Title: Homo sapiens Reticulon-4 receptor-like 1 (RTN4RL1)

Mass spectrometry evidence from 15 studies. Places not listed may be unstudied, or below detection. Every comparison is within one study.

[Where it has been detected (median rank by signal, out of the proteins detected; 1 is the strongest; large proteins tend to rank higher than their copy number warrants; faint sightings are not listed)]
cerebrospinal fluid [no. 740 of 1600 (2 studies, 650 to 830)]
urine [no. 1400 of 2200 (2 studies, 1200 to 1600)]
tear fluid [no. 1800 of 2700 (2 studies, 1500 to 2000)]
induced neurons [no. 4100 of 6700 (2 studies, 4000 to 4200)]
Merkel cell carcinoma xenograft tumor (Homo sapiens with Mus musculus) [no. 7400 of 11000 (1 study)]

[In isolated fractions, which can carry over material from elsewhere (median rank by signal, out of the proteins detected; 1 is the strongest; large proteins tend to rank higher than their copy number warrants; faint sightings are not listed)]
MIA PaCa-2 cells, culture medium [no. 320 of 1100 (1 study)]

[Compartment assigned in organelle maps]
plasma membrane [iNeurons]

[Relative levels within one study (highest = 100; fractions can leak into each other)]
NCI-H1975 cells culture medium 100, NCI-H1437 cells culture medium 76

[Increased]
H9 human embryonic stem cells differentiating into induced neurons by NGN2 induction | day 1 vs day 0 of neuronal differentiation | 1.4x (n=2)
H9 human embryonic stem cells differentiating into induced neurons by NGN2 induction | day 2 vs day 0 of neuronal differentiation | 2.3x (n=2)
H9 human embryonic stem cells differentiating into induced neurons by NGN2 induction | day 4 vs day 0 of neuronal differentiation | 3.8x (n=2)
H9 human embryonic stem cells differentiating into induced neurons by NGN2 induction | day 6 vs day 0 of neuronal differentiation | 5.8x (n=2); this study has 3 more such comparisons
human iPSC-derived cells carrying doxycycline-inducible NGN2, cultured feeder-free | day 7 of neuronal induction vs undifferentiated iPSCs | quantified only in Day 7 neurons (n=3)
human iPSC-derived cells carrying doxycycline-inducible NGN2, cultured feeder-free | day 14 of neuronal induction vs undifferentiated iPSCs | quantified only in Day 14 neurons (n=3)
human KOLF2.1J iPSCs differentiated into neurons in culture | day 7 of neuronal differentiation vs undifferentiated iPSCs | quantified only in day 7 (n=5)
human KOLF2.1J iPSCs differentiated into neurons in culture | day 10 of neuronal differentiation vs undifferentiated iPSCs | quantified only in day 10 (n=5)
human KOLF2.1J iPSCs differentiated into neurons in culture | day 14 of neuronal differentiation vs undifferentiated iPSCs | quantified only in day 14 (n=5)
human KOLF2.1J iPSCs differentiated into neurons in culture | day 21 of neuronal differentiation vs undifferentiated iPSCs | quantified only in day 21 (n=5)
intact dorsal forebrain-enriched telencephalic organoids grown from human H9 embryonic stem cells | day 60 vs day 40 | 1.5x (n=3)

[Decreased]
human iPSC-derived (KOLF2.1J) neurons differentiated for 21 days | HSV-1 (MOI 1, 5 days) vs mock infection | quantified only in mock 5 d (n=3)